# Small molecules in raw corn kernels (Zea mays) by negative-mode LC-MS

Corn from grocery stores was prepared as eaten, freeze-dried, powdered and analysed by reversed-phase LC-MS in negative ion mode. Maize kernels store oil rich in linoleic acid, and grasses such as maize accumulate trans-aconitic acid.

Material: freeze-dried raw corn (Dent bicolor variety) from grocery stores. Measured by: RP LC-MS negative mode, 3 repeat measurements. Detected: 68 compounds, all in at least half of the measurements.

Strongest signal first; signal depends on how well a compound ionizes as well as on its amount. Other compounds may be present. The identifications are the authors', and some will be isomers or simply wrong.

| rank | compound |
| --- | --- |
| 1 | Linoleic acid |
| 2 | 1-Kestose |
| 3 | Aconitic acid |
| 4 | FA 18:3 |
| 5 | Pantothenic acid |
| 6 | 3-Hydroxydecanoic acid |
| 7 | 2-Oxindole-3-acetic acid |
| 8 | DGMG 18:2 (tentative) |
| 9 | 2-Hydroxyarachidic acid (tentative) |
| 10 | Digalactosylglycerol (tentative) |
| 11 | Galactosylglycerol |
| 12 | LPG 16:0 (tentative) |
| 13 | Indoleacetic acid |
| 14 | FA 8:0 |
| 15 | MGMG 18:2 (tentative) |
| 16 | FA 7:0 |
| 17 | 2-Aminoadipic acid |
| 18 | 9,10-DiHOME |
| 19 | DGMG 16:0 (tentative) |
| 20 | Phosphoethanolamine |
| 21 | FA 6:0 |
| 22 | S-Adenosylhomocysteine |
| 23 | N6-Acetyllysine |
| 24 | 4-Hydroxyphenyllactic acid |
| 25 | 12,13-DiHOME |
| 26 | Methyl glucopyranoside |
| 27 | FA 16:2 |
| 28 | 5,6-Dihydrouridine |
| 29 | Glycerol |
| 30 | Butyric acid or Isobutyric acid |
| 31 | 2-Methylcitric acid or Homocitric acid |
| 32 | Coixol |
| 33 | Oleoyl ethanolamide |
| 34 | Pantetheine |
| 35 | 3-Hydroxyoctanoic acid |
| 36 | 4-Hydroxycinnamic acid |
| 37 | Ferulic acid |
| 38 | Ethyl beta-glucopyranoside |
| 39 | MG 16:0;O (tentative) |
| 40 | Sinapic acid |
| 41 | N-Acetylmethionine |
| 42 | FA 20:2 |
| 43 | LPG 18:2 (tentative) |
| 44 | LPA 18:2 (tentative) |
| 45 | 3-Hydroxyhexanoic acid |
| 46 | Phenylacetylaspartic acid |
| 47 | Xanthosine |
| 48 | Octadecenedioic acid |
| 49 | 6-Oxopiperidine-2-carboxylic acid |
| 50 | FA 22:1 |
| 51 | 4-Hydroxybenzoic acid |
| 52 | O-Sulfotyrosine |
| 53 | 3-(3-Amino-3-carboxypropyl)uridine (tentative) |
| 54 | MGMG 16:0 (tentative) |
| 55 | LPG 18:1 (tentative) |
| 56 | 2'-O-Methyluridine |
| 57 | Indolelactic acid |
| 58 | 2-Hydroxy-3-methylvaleric acid |
| 59 | 3-Indoleglyoxylic acid |
| 60 | N6-Carbamoylthreonyladenosine |
| 61 | 2-Hydroxynervonic acid (tentative) |
| 62 | Pantoic acid |
| 63 | Syringic acid |
| 64 | Thymine |
| 65 | N-Acetylphenylalanine |
| 66 | N-Acetylvaline |
| 67 | Octadecanedioic acid |
| 68 | N-Acetyltyrosine |

Linoleic acid gives the strongest signal, consistent with the polyunsaturated oil of maize kernels, and aconitic acid is prominent as is typical of grasses. Coixol, a benzoxazolinone defence compound of the grass family, and auxin-related indoles (indoleacetic and 2-oxindole-3-acetic acid) are also detected.